## nt5e (5-nucleotidase, ecto (CD73)) in Danio rerio

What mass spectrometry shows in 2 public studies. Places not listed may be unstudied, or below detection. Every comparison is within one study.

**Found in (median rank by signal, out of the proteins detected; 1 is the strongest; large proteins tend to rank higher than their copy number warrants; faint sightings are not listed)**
sperm — rank 2600 of 4700 (1 study)
ventricle — rank 2800 of 5000 (1 study)
atrium — rank 3700 of 5300 (1 study)